**Mus musculus Adra2a, Alpha-2A adrenergic receptor**

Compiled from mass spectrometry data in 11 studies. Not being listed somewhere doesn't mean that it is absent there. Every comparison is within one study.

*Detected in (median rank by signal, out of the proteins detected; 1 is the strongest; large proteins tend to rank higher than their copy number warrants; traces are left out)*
• cultured hippocampal neurons [rank 2600 of 4400 (1 study)]
• spinal cord [rank 4200 of 6900 (1 study)]
• retina [rank 4400 of 7500 (2 studies, 4200 to 4700)]
• primary neurons [rank 5100 of 9200 (1 study)]
• cerebral cortex [rank 5100 of 7900 (2 studies, 4400 to 5800)]
• thalamus [rank 5400 of 8800 (1 study)]

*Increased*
• hypothalamus of male diet-induced obese C57BL/6J mice | GLP-1RA vs vehicle | 1.7× (n=5)

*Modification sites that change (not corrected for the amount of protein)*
• S346 phosphorylation (Q01338): quiescent primary lung fibroblasts from mice, grown to confluence in culture | 32 °C vs 37 °C, both in 350 mOsm/l medium | 1.5× higher (n=2)
• S360 phosphorylation (Q01338): cortex of 4-6 week-old mice | TrkC D240A;D242A knock-in vs wild type | 1.3× lower (n=4)